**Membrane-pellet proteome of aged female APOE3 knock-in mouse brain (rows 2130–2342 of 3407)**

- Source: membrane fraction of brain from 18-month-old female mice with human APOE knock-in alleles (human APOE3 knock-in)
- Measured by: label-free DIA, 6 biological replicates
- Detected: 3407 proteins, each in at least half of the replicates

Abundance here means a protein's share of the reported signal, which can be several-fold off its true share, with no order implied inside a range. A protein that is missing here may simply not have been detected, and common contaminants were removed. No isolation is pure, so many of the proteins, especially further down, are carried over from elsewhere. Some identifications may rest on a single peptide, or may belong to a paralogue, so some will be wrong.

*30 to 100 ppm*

| Symbol | Name | Known location |
| --- | --- | --- |
| Abca7 | ATP-binding cassette sub-family A member 7 | cell membrane and Golgi |
| Ablim3 | Actin-binding LIM protein 3 | cytoplasm |
| Acin1 | Apoptotic chromatin condensation inducer in the nucleus | nucleus and nucleoplasm |
| Acsl3 | Fatty acid CoA ligase Acsl3 | mitochondrion and peroxisome |
| Acyp1 | Acylphosphatase-1 |  |
| Adgrb1 | Adhesion G protein-coupled receptor B1 | cell membrane and cell projection |
| Adgrb2 | Adhesion G protein-coupled receptor B2 | cell membrane and secreted |
| Adgrl3 | Adhesion G protein-coupled receptor L3 | cell membrane and postsynaptic cell membrane |
| Adpgk | ADP-dependent glucokinase | secreted |
| Agpat5 | 1-acyl-sn-glycerol-3-phosphate acyltransferase epsilon | endoplasmic reticulum and nucleus |
| Agrn | Agrin | synapse and cell membrane |
| Aldh4a1 | Delta-1-pyrroline-5-carboxylate dehydrogenase, mitochondrial | mitochondrion |
| Ampd2 | AMP deaminase 2 |  |
| Anpep | Aminopeptidase N | cell membrane |
| Aoc3 | Amine oxidase [copper-containing] 3 | cell membrane |
| Apoe | Apolipoprotein E | secreted and extracellular space |
| Arl1 | ADP-ribosylation factor-like protein 1 | Golgi and membrane |
| Atp2a3 | Sarcoplasmic/endoplasmic reticulum calcium ATPase 3 | endoplasmic reticulum and sarcoplasmic reticulum membrane |
| Atp5mc2 | ATP synthase F(0) complex subunit C2, mitochondrial | mitochondrion |
| Bckdha | 2-oxoisovalerate dehydrogenase subunit alpha, mitochondrial | mitochondrion |
| Bcl2l1 | Bcl-2-like protein 1 | mitochondrion and nucleus |
| Bltp3b | Bridge-like lipid transfer protein family member 3B | cytoplasm and cytosol |
| Brsk2 | Serine/threonine-protein kinase BRSK2 | cytoplasm and cytoskeleton |
| Cacnb3 | Voltage-dependent L-type calcium channel subunit beta-3 | cytoplasm |
| Calu | Calumenin | endoplasmic reticulum and Golgi |
| Camsap3 | Calmodulin-regulated spectrin-associated protein 3 | cytoplasm and cytoskeleton |
| Cars1 | Cysteine--tRNA ligase, cytoplasmic | cytoplasm |
| Cav1 | Caveolin-1 | Golgi and cell membrane |
| Ccar2 | Cell cycle and apoptosis regulator protein 2 | nucleus and cytoplasm |
| Ccdc51 | Mitochondrial potassium channel | mitochondrion |
| Cd44 | CD44 antigen | cell membrane and cell projection |
| Cers1 | Ceramide synthase 1 | endoplasmic reticulum |
| Chd4 | Chromodomain-helicase-DNA-binding protein 4 | nucleus and cytoplasm |
| Chn2 | Beta-chimaerin | membrane |
| Chrm1 | Muscarinic acetylcholine receptor M1 | cell membrane and postsynaptic cell membrane |
| Ckap4 | Cytoskeleton-associated protein 4 | endoplasmic reticulum and cell membrane |
| Clmn | Calmin | membrane and cytoplasm |
| Clpp | ATP-dependent Clp protease proteolytic subunit, mitochondrial | mitochondrion |
| Cnih4 | Protein cornichon homolog 4 | membrane and endoplasmic reticulum |
| Cnpy2 | Protein canopy homolog 2 | endoplasmic reticulum |
| Cntn4 | Contactin-4 | cell membrane and secreted |
| Col4a1 | Collagen alpha-1(IV) chain | secreted and extracellular space |
| Col6a1 | Collagen alpha-1(VI) chain | secreted and extracellular space |
| Cope | Coatomer subunit epsilon | cytoplasm and Golgi |
| Cops5 | COP9 signalosome complex subunit 5 | cytoplasm and cytosol |
| Cops6 | COP9 signalosome complex subunit 6 | cytoplasm and nucleus |
| Cops7a | COP9 signalosome complex subunit 7a | cytoplasm and nucleus |
| Coq7 | NADPH-dependent 3-demethoxyubiquinone 3-hydroxylase, mitochondrial | mitochondrion |
| Cox7a2l | Cytochrome c oxidase subunit 7A2-like, mitochondrial | mitochondrion |
| Cpeb3 | Cytoplasmic polyadenylation element-binding protein 3 | cytoplasm and nucleus |
| Cpne7 | Copine-7 | cytoplasm and nucleus |
| Cpsf7 | Cleavage and polyadenylation specificity factor subunit 7 | nucleus and cytoplasm |
| Cpt1a | Carnitine O-palmitoyltransferase 1, liver isoform | mitochondrion |
| Crat | Carnitine O-acetyltransferase | endoplasmic reticulum and peroxisome |
| Crkl | Crk-like protein |  |
| Crtac1 | Cartilage acidic protein 1 | secreted and extracellular space |
| Ctsb | Cathepsin B | lysosome and melanosome |
| Cul5 | Cullin-5 | nucleus |
| Dao | D-amino-acid oxidase | peroxisome and cytoplasm |
| Dcakd | Dephospho-CoA kinase domain-containing protein |  |
| Dgkg | Diacylglycerol kinase gamma | membrane and cytoplasm |
| Dhrs1 | Dehydrogenase/reductase SDR family member 1 | endoplasmic reticulum |
| Dnajb4 | DnaJ homolog subfamily B member 4 | cytoplasm and cell membrane |
| Dock7 | Dedicator of cytokinesis protein 7 | cell projection and axon |
| Dpm1 | Dolichol-phosphate mannosyltransferase subunit 1 | endoplasmic reticulum |
| Dtd2 | D-aminoacyl-tRNA deacylase 2 | cytoplasm |
| Eci2 | Enoyl-CoA delta isomerase 2 | mitochondrion and peroxisome |
| Ehd4 | EH domain-containing protein 4 | early endosome membrane and recycling endosome membrane |
| Eif2s3x | Eukaryotic translation initiation factor 2 subunit 3, X-linked | cytoplasm and cytosol |
| Eif3b | Eukaryotic translation initiation factor 3 subunit B | cytoplasm and stress granule |
| Eif3c | Eukaryotic translation initiation factor 3 subunit C | cytoplasm |
| Eif4g3 | Eukaryotic translation initiation factor 4 gamma 3 |  |
| Eif5 | Eukaryotic translation initiation factor 5 | cytoplasm |
| Elmo1 | Engulfment and cell motility protein 1 | cytoplasm and cell membrane |
| Enah | Protein enabled homolog | cytoplasm and cytoskeleton |
| Eno3 | Beta-enolase | cytoplasm |
| Enoph1 | Enolase-phosphatase E1 | cytoplasm and nucleus |
| Erp44 | Endoplasmic reticulum resident protein 44 | endoplasmic reticulum |
| Exoc5 | Exocyst complex component 5 | cytoplasm and midbody |
| Faah | Fatty-acid amide hydrolase 1 | endoplasmic reticulum and Golgi |
| Fabp7 | Fatty acid-binding protein, brain | cytoplasm |
| Faim2 | Protein lifeguard 2 | cell membrane and membrane raft |
| Fkbp3 | Peptidyl-prolyl cis-trans isomerase FKBP3 | nucleus |
| Fxyd1 | Phospholemman | cell membrane and sarcolemma |
| Gabra3 | Gamma-aminobutyric acid receptor subunit alpha-3 | postsynaptic cell membrane and cell membrane |
| Glrx | Glutaredoxin-1 | cytoplasm |
| Glrx5 | Glutaredoxin-related protein 5, mitochondrial | mitochondrion |
| Glyr1 | Cytokine-like nuclear factor N-PAC | nucleus and chromosome |
| Gmfb | Glia maturation factor beta |  |
| Grk2 | Beta-adrenergic receptor kinase 1 | cytoplasm and cell membrane |
| Grm5 | Metabotropic glutamate receptor 5 | cell membrane |
| Gsta4 | Glutathione S-transferase A4 | cytoplasm |
| Hcfc1 | Host cell factor 1 | nucleus and cytoplasm |
| Hip1 | Huntingtin-interacting protein 1 | cytoplasm and nucleus |
| Hspb1 | Heat shock protein beta-1 | cytoplasm and nucleus |
| Huwe1 | E3 ubiquitin-protein ligase HUWE1 | cytoplasm and nucleus |
| Icmt | Protein-S-isoprenylcysteine O-methyltransferase | endoplasmic reticulum |
| Ilvbl | 2-hydroxyacyl-CoA lyase 2 | endoplasmic reticulum |
| Iqsec3 | IQ motif and SEC7 domain-containing protein 3 | cytoplasm and postsynaptic density |
| Isyna1 | Inositol-3-phosphate synthase 1 | cytoplasm |
| Itgb2 | Integrin beta-2 | cell membrane and membrane raft |
| Kcnb1 | Potassium voltage-gated channel subfamily B member 1 | cell membrane and perikaryon |
| Kcnj3 | G protein-activated inward rectifier potassium channel 1 | membrane |
| Kdsr | 3-ketodihydrosphingosine reductase | endoplasmic reticulum |
| Kiaa0513 | Uncharacterized protein KIAA0513 |  |
| Kiaa1671 | Uncharacterized protein KIAA1671 |  |
| Klc2 | Kinesin light chain 2 | cytoplasm and cytoskeleton |
| Ktn1 | Kinectin | endoplasmic reticulum |
| Lamtor3 | Ragulator complex protein LAMTOR3 | late endosome membrane |
| Larp1 | La-related protein 1 | cytoplasm and cytoplasmic granule |
| Lnpep | Leucyl-cystinyl aminopeptidase | cell membrane and endomembrane system |
| Lrpap1 | Alpha-2-macroglobulin receptor-associated protein | rough endoplasmic reticulum lumen and endoplasmic reticulum |
| Lrrc47 | Leucine-rich repeat-containing protein 47 |  |
| Mapre1 | Microtubule-associated protein RP/EB family member 1 | cytoplasm and cytoskeleton |
| Mat2a | S-adenosylmethionine synthase isoform type-2 |  |
| Mboat7 | Membrane-bound acylglycerophosphatidylinositol O-acyltransferase MBOAT7 | endoplasmic reticulum |
| Mcam | Cell surface glycoprotein MUC18 | membrane |
| Mlycd | Malonyl-CoA decarboxylase, mitochondrial | cytoplasm and mitochondrion |
| Mob4 | MOB-like protein phocein | cytoplasm and perinuclear region |
| Mrpl4 | Large ribosomal subunit protein uL4m | mitochondrion |
| Mrps23 | Small ribosomal subunit protein mS23 | mitochondrion |
| Mrtfb | Myocardin-related transcription factor B | nucleus |
| Msi2 | RNA-binding protein Musashi homolog 2 | cytoplasm |
| Mylk | Myosin light chain kinase, smooth muscle | cytoplasm and cell projection |
| Napepld | N-acyl-phosphatidylethanolamine-hydrolyzing phospholipase D | Golgi and early endosome membrane |
| Nav1 | Neuron navigator 1 | cytoplasm and cytoskeleton |
| Ncoa5 | Nuclear receptor coactivator 5 | nucleus |
| Ndufab1 | Acyl carrier protein, mitochondrial | mitochondrion |
| Nhp2 | H/ACA ribonucleoprotein complex subunit 2 | nucleus and nucleolus |
| Nkx2-2 | Homeobox protein Nkx-2.2 | nucleus |
| Nme3 | Nucleoside diphosphate kinase 3 | mitochondrion and cytoplasm |
| Nmral1 | NmrA-like family domain-containing protein 1 | cytoplasm and perinuclear region |
| Nsdhl | Sterol-4-alpha-carboxylate 3-dehydrogenase, decarboxylating | endoplasmic reticulum and lipid droplet |
| Nup210 | Nuclear pore membrane glycoprotein 210 | nucleus and nuclear pore complex |
| Nup93 | Nuclear pore complex protein Nup93 | nucleus and nuclear pore complex |
| Osbp | Oxysterol-binding protein 1 | cytoplasm and cytosol |
| Paics | Bifunctional phosphoribosylaminoimidazole carboxylase/phosphoribosylaminoimidazole succinocarboxamide synthetase |  |
| Pcsk1n | ProSAAS | secreted and Golgi |
| Pde1a | Dual specificity calcium/calmodulin-dependent 3',5'-cyclic nucleotide phosphodiesterase 1A | cell projection and cilium |
| Pfdn2 | Prefoldin subunit 2 | nucleus and cytoplasm |
| Plcb3 | 1-phosphatidylinositol 4,5-bisphosphate phosphodiesterase beta-3 | cytoplasm and membrane |
| Plcl2 | Inactive phospholipase C-like protein 2 | cytoplasm |
| Plpbp | Pyridoxal phosphate homeostasis protein |  |
| Pnpla8 | Calcium-independent phospholipase A2-gamma | endoplasmic reticulum and mitochondrion |
| Ppp1r12a | Protein phosphatase 1 regulatory subunit 12A | cytoplasm and cytoskeleton |
| Ppp1r12c | Protein phosphatase 1 regulatory subunit 12C | cytoplasm and cytoskeleton |
| Ppp3r2 | Calcineurin subunit B type 2 | mitochondrion |
| Ppp5c | Serine/threonine-protein phosphatase 5 | nucleus and cytoplasm |
| Preb | Guanine nucleotide-exchange factor SEC12 | endoplasmic reticulum and nucleus |
| Psmd4 | 26S proteasome non-ATPase regulatory subunit 4 |  |
| Psmd8 | 26S proteasome non-ATPase regulatory subunit 8 |  |
| Ptgr3 | Prostaglandin reductase-3 | peroxisome |
| Ptms | Parathymosin |  |
| Rab8a | Ras-related protein Rab-8A | cell membrane and Golgi |
| Rad23b | UV excision repair protein RAD23 homolog B | nucleus and cytoplasm |
| Rasa3 | Ras GTPase-activating protein 3 |  |
| Rbm8a | RNA-binding protein 8A | nucleus and cytoplasm |
| Rgs20 | Regulator of G-protein signaling 20 | membrane and nucleus |
| Rhot2 | Mitochondrial Rho GTPase 2 | mitochondrion |
| Ric8a | Chaperone Ric-8A | cytoplasm and cell cortex |
| Rpl15 | Large ribosomal subunit protein eL15 | cytoplasm |
| Rpl39 | Large ribosomal subunit protein eL39 | cytoplasm |
| Rps27 | Small ribosomal subunit protein eS27 | cytoplasm and nucleus |
| Rrbp1 | Ribosome-binding protein 1 | endoplasmic reticulum |
| Rtn4ip1 | NAD(P)H oxidoreductase RTN4IP1, mitochondrial | mitochondrion |
| Sec31a | Protein transport protein Sec31A | cytoplasm and cytoplasmic vesicle |
| Sel1l | Protein sel-1 homolog 1 | endoplasmic reticulum |
| Serbp1 | SERPINE1 mRNA-binding protein 1 | cytoplasm and nucleus |
| Sf3b1 | Splicing factor 3B subunit 1 | nucleus |
| Sh3gl1 | Endophilin-A2 | cytoplasm and early endosome membrane |
| Shisa6 | Protein shisa-6 | postsynaptic density membrane |
| Skic2 | Superkiller complex protein 2 | nucleus and cytoplasm |
| Slc1a1 | Excitatory amino acid transporter 3 | cell membrane and apical cell membrane |
| Slc25a20 | Mitochondrial carnitine/acylcarnitine carrier protein | mitochondrion |
| Slc39a10 | Zinc transporter ZIP10 | cell membrane and apical cell membrane |
| Smarca5 | SWI/SNF-related matrix-associated actin-dependent regulator of chromatin subfamily A member 5 | nucleus and chromosome |
| Smc1a | Structural maintenance of chromosomes protein 1A | nucleus and chromosome |
| Snx4 | Sorting nexin-4 | early endosome and early endosome membrane |
| Specc1 | Cytospin-B | nucleus and membrane |
| Spg7 | Mitochondrial inner membrane m-AAA protease component paraplegin | mitochondrion |
| Spire1 | Protein spire homolog 1 | cytoplasm and cytoskeleton |
| Srpra | Signal recognition particle receptor subunit alpha | endoplasmic reticulum |
| Stk39 | STE20/SPS1-related proline-alanine-rich protein kinase | cytoplasm and nucleus |
| Stt3b | Dolichyl-diphosphooligosaccharide--protein glycosyltransferase subunit STT3B | endoplasmic reticulum |
| Stx2 | Syntaxin-2 | membrane |
| Sugt1 | Protein SGT1 homolog | cytoplasm and nucleus |
| Sumo2 | Small ubiquitin-related modifier 2 | nucleus and pml body |
| Syt6 | Synaptotagmin-6 | cytoplasmic vesicle and secretory vesicle |
| Tbc1d17 | TBC1 domain family member 17 | cytoplasmic vesicle and autophagosome |
| Tgfbi | Transforming growth factor-beta-induced protein ig-h3 | secreted and extracellular space |
| Thnsl1 | Threonine synthase-like 1 |  |
| Timm8a2 | Putative mitochondrial import inner membrane translocase subunit Tim8 A-B | mitochondrion |
| Tmed2 | Transmembrane emp24 domain-containing protein 2 | cytoplasmic vesicle membrane and cytoplasmic vesicle |
| Tmod1 | Tropomodulin-1 | cytoplasm and cytoskeleton |
| Tns1 | Tensin-1 | cell surface and cell junction |
| Tomm20 | Mitochondrial import receptor subunit TOM20 homolog | mitochondrion |
| Tomm34 | Mitochondrial import receptor subunit TOM34 | cytoplasm and mitochondrion |
| Tppp3 | Tubulin polymerization-promoting protein family member 3 | cytoplasm and cytoskeleton |
| Trim46 | Tripartite motif-containing protein 46 | cell projection and axon |
| Tsc1 | Hamartin | lysosome and cytoplasm |
| Tsfm | Elongation factor Ts, mitochondrial | mitochondrion |
| Tspan9 | Tetraspanin-9 | membrane |
| Tusc3 | Dolichyl-diphosphooligosaccharide--protein glycosyltransferase subunit TUSC3 | endoplasmic reticulum |
| Ube3c | Ubiquitin-protein ligase E3C |  |
| Ubp1 | Upstream-binding protein 1 | nucleus |
| Vps13c | Intermembrane lipid transfer protein VPS13C | mitochondrion and lipid droplet |
| Vwa8 | von Willebrand factor A domain-containing protein 8 | mitochondrion |
| Wbp11 | WW domain-binding protein 11 | nucleus and cytoplasm |
| Wdr47 | WD repeat-containing protein 47 | cytoplasm and cytoskeleton |
| Wipf2 | WAS/WASL-interacting protein family member 2 | cytoplasm and cytoskeleton |
| Wnk2 | Serine/threonine-protein kinase WNK2 | cytoplasm and cell membrane |
| Yif1b | Protein YIF1B | endoplasmic reticulum and Golgi |
| Zc2hc1a | Zinc finger C2HC domain-containing protein 1A |  |